Vps72 – Vacuolar protein sorting-associated protein 72 homolog, Mus musculus

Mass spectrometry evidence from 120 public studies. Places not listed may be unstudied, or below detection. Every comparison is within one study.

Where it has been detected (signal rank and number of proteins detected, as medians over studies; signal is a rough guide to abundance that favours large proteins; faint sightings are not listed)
- quadriceps muscle	rank 300 of 3100 (1 study)
- muscle stem cells	rank 1500 of 5900 (2 studies, 220 to 2800)
- late 1-cell embryo	rank 1700 of 5200 (2 studies, 1600 to 1900)
- MII oocytes	rank 1900 of 5200 (2 studies, 1800 to 2000)
- retina	rank 2100 of 5800 (3 studies, 1500 to 4300)
- naive CD8+ T cells	rank 2000 of 4700 (2 studies, 1900 to 2100)
- pancreatic cancer organoids	rank 2200 of 5100 (1 study)
- activated CD4+ T cells	rank 2300 of 4600 (2 studies, 2300 to 2400)
- lung adenocarcinoma cells	rank 2600 of 5500 (1 study)
- naive CD4+ T cells	rank 2300 of 4200 (2 studies, 2000 to 2600)
- splenic red pulp macrophages	rank 2800 of 6400 (1 study)
- natural killer cells	rank 2500 of 4600 (1 study)
- J774A.1 cells	rank 2800 of 5900 (1 study)
- forebrain excitatory neurons	rank 2600 of 4700 (1 study)
- microglia	rank 3200 of 7000 (5 studies, 2500 to 4900)
- spleen B cells	rank 3000 of 5900 (2 studies, 2900 to 3000)
- colon epithelium (Mus musculus with Citrobacter rodentium)	rank 3100 of 6300 (1 study)
- mast cells	rank 3200 of 6600 (1 study)
- spleen	rank 3600 of 8100 (3 studies, 2800 to 5300)
- γδT17 cells	rank 3100 of 6100 (1 study)
- pancreatic cancer cells	rank 3400 of 7100 (1 study)
- pluripotent stem cells	rank 3400 of 7000 (1 study)
- CD4+ T cells	rank 3400 of 7100 (6 studies, 2500 to 3800)
- embryonic stem cells	rank 3200 of 5900 (12 studies, middle half 2900 to 3900)
- immortalized bone marrow-derived macrophages	rank 3100 of 5700 (2 studies, 2900 to 3400)
- pancreatic epithelial cells	rank 3100 of 5400 (1 study)
- Neuro-2a cells	rank 3700 of 7200 (2 studies, 3300 to 4200)
- leukemia stem cells	rank 3400 of 6100 (2 studies, 2300 to 4500)
- Th17 cells	rank 3500 of 6000 (1 study)
- T cells	rank 3500 of 6100 (3 studies, 2600 to 4100)
- embryonic fibroblasts	rank 4000 of 8000 (4 studies, 2800 to 4600)
- marginal zone B cells	rank 3200 of 4900 (1 study)
- splenic marginal zone B cells	rank 3200 of 4900 (1 study)
- IMG microglial cells	rank 4000 of 7700 (2 studies, 2900 to 5000)
- RAW264.7 cells	rank 3600 of 6200 (1 study)
- blastocyst	rank 3300 of 5200 (2 studies, 2600 to 4000)
- spinal cord stem cell cultures	rank 4000 of 7700 (1 study)
- ovary	rank 4100 of 7900 (1 study)
- Hepa 1-6 cells	rank 4100 of 7800 (1 study)
- lymph node T cells	rank 3900 of 7000 (1 study)
- MEF cells	rank 3400 of 5100 (1 study)
- MutuDC cells	rank 3800 of 6400 (1 study)
- MIN6 cells	rank 4400 of 8300 (1 study)
- NIH-3T3 cells	rank 4000 of 6800 (1 study)
- glomerulus	rank 4200 of 7400 (2 studies, 3600 to 4800)
- CD8+ T cells	rank 4000 of 6800 (9 studies, middle half 3800 to 4300)
- hematopoietic progenitor cells	rank 4100 of 6600 (1 study)
- blood progenitor cells	rank 4600 of 8300 (1 study)
- cerebral cortex	rank 4300 of 7000 (1 study)
- thymus	rank 4600 of 8000 (1 study)
- kidney	rank 4800 of 8700 (2 studies, 3000 to 6600)
- astrocytes	rank 4000 of 6100 (1 study)
- tenocytes	rank 4100 of 6200 (1 study)
- activated B cells	rank 4600 of 7800 (2 studies, 4100 to 5100)
- B cells	rank 4200 of 6000 (3 studies, 1700 to 4800)
- peritoneal macrophages	rank 4500 of 6800 (1 study)
- fibroblasts	rank 4900 of 7900 (1 study)
- lung	rank 5200 of 9100 (3 studies, 4300 to 6300)
- cytotoxic T cells	rank 4500 of 6800 (2 studies)
- cultured microglia	rank 4600 of 7000 (1 study)
- liver	rank 4800 of 7500 (2 studies, 2600 to 7000)
- somites	rank 5000 of 7800 (1 study)
- primary neurons	rank 5400 of 9200 (1 study)
- testis	rank 5600 of 9600 (2 studies, 5400 to 5800)
- BV-2 cells	rank 4800 of 7100 (2 studies, 4000 to 5600)
- hepatoma cells	rank 5300 of 8600 (1 study)
- anterior presomitic mesoderm	rank 5100 of 7800 (1 study)
- podocytes	rank 5000 of 7400 (1 study)
- spermatogonia	rank 4900 of 7300 (1 study)
- posterior presomitic mesoderm	rank 5300 of 7800 (1 study)
- kidney glomerulus	rank 5700 of 8800 (1 study)
- brain	rank 5900 of 9400 (3 studies, 5300 to 6300)
- spinal cord macrophages	rank 5800 of 8400 (1 study)
- glomeruli	rank 6500 of 9700 (1 study)

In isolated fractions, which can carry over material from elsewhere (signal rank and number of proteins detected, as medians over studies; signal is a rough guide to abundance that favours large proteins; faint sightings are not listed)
- embryonic stem cells, chromatin	rank 880 of 4200 (3 studies, 660 to 1400)
- pluripotent stem cells, chromatin	rank 1000 of 5600 (1 study)
- embryonic stem cells, nucleus	rank 1300 of 6700 (1 study)
- C2C12 cells, nucleus	rank 1600 of 5800 (1 study)

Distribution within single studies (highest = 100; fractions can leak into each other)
- late 1-cell embryo 100, MII oocytes 75, late 2-cell embryo 21
- MII oocytes 100, late 1-cell embryo 98, 8-cell embryo 35, blastocyst 30, down to 4-cell embryo 16
- microglia 100, cultured microglia 28, BV-2 cells 13
- fractions of neural stem cells: nucleus 100, whole 17, cytosol 9

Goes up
- mouse oocytes and preimplantation embryos; 8-cell embryo vs 4-cell embryo: 2.1-fold (n=3)
- primary B cells from mouse lymph nodes, activated in culture; LPS + IL-4 stimulation vs naive: 2-fold (n=3)
- primary B cells from mouse lymph nodes; activated vs naive: 1.7-fold (n=3)
- mouse embryonic fibroblasts and early iPSC colonies during reprogramming with Yamanaka factors; CYLD-deficient vs wild-type, day 4 of reprogramming: 1.9-fold (n=3)
- chromatin purified by SPACE from 46C mouse embryonic stem cells; 2i + LIF medium vs serum + LIF medium: 2.1-fold (n=2)
- intestinal epithelial cells isolated from the colon of mice; wild-type Citrobacter rodentium infection vs uninfected: 1.6-fold (n=2)
- cultured primary mouse mast cells; IgE and IL-4 vs untreated: 1.6-fold (n=4)
- cultured primary mouse mast cells; IgE and IL-33 vs untreated: 1.7-fold (n=4)
- cultured primary mouse mast cells; IL-4 and IL-33 vs untreated: 1.5-fold (n=4)
- sorted male germ cells from mouse testis; zygotene vs leptotene spermatocytes: 1.6-fold (n=3)
- sorted male germ cells from mouse testis; early diplotene vs late pachytene spermatocytes: 1.6-fold (n=3)

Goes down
- B cells purified from lymph nodes of adult C57BL/6 mice; anti-CD40 + IL-4 (40 h) vs naive: 1.6-fold (n=3)
- B cells purified from lymph nodes of adult C57BL/6 mice; anti-IgM (40 h) vs naive: 2.3-fold (n=3)
- B cells purified from lymph nodes of adult C57BL/6 mice; anti-IgM + anti-CD40 (40 h) vs naive: 2.7-fold (n=3)
- B cells purified from lymph nodes of adult C57BL/6 mice; anti-IgM + anti-CD40 + IL-4 (40 h) vs naive: 1.8-fold (n=3)
- B cells purified from lymph nodes of adult C57BL/6 mice; anti-IgM + IL-4 (40 h) vs naive: 2.4-fold (n=3)
- primary CD4+ T cells from mice transduced with an empty vector; CD3/CD28 activation for 48 h vs non-stimulated, empty vector: 1.7-fold (n=4)
- CD8+ T cells from wild-type mice; CD3/CD28 stimulation for 48 h vs not stimulated, Foxk1 knockout: 1.7-fold (n=4)
- cultured early preimplantation embryos of mice; cycloheximide (9 h) vs untreated (9 h): 2.5-fold (n=2)
- late 2-cell embryos of B6D2F1 mice vs late 1-cell embryos of B6D2F1 mice; late 2-cell embryos vs late 1-cell embryos: 4.8-fold (n=2)
- mouse oocytes and preimplantation embryos; late 2-cell embryo vs late 1-cell embryo: 3.5-fold (n=3)
- primary hepatocytes isolated from liver of adult male C57BL/6NTac mice and 2D-cultured vs liver of adult male C57BL/6NTac mice; 24 h 2D culture of primary hepatocytes vs whole liver: 2.2-fold (n=8)

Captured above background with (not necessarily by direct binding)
- streptavidin pull-downs of nuclear lysates from mouse embryonic stem cells expressing BASU-tagged constructs; CBX7-TAF3 dual reader-BASU pull-down vs nuclear BASU alone: 2.1-fold (n=4)
- streptavidin pull-downs of nuclear lysates from mouse embryonic stem cells expressing BASU-tagged constructs; TAF3 reader-BASU pull-down vs nuclear BASU alone: 4.6-fold (n=4)

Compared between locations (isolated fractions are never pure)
- mouse neural stem cells; nucleus vs whole cell input: 6-fold higher (n=4)
- mouse neural stem cells; nucleus vs cytosol: 10-fold higher (n=4)

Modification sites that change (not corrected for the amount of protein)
- S102 phosphorylation (Q62481): mouse 3T3-L1 adipocytes differentiated in culture; insulin (100 nM, 10 min) vs no insulin, in MPQ-treated cells: quantified only in MPQ insulin (n=4)
- S102 phosphorylation (Q62481): mouse 3T3-L1 adipocytes differentiated in culture; TNF vs untreated, both insulin-stimulated: 2.1-fold lower (n=4)
- S102 phosphorylation (Q62481): mouse Ba/F3 pro-B cells expressing JAK2; JAK2 V617F vs wild-type JAK2, both untreated: 2.3-fold higher (n=4)
- S102 phosphorylation (Q62481): mouse Ba/F3 pro-B cells expressing JAK2; EPO vs untreated, wild-type JAK2: 6.3-fold higher (n=4)
- S102 phosphorylation (Q62481): mouse Ba/F3 pro-B cells expressing JAK2; ruxolitinib and EPO vs EPO alone, wild-type JAK2: 5.1-fold lower (n=4)
- T103 phosphorylation (Q62481): hippocampus of adult male C57BL/6N mice; pilocarpine-induced status epilepticus vs mock treatment, both 4 h after, diazepam given to both: 6.9-fold higher (n=4)
- T103 phosphorylation (Q62481): hippocampus of adult male C57BL/6N mice; pilocarpine-induced status epilepticus vs mock treatment, both 24 h after, diazepam given to both: 1.6-fold higher (n=4)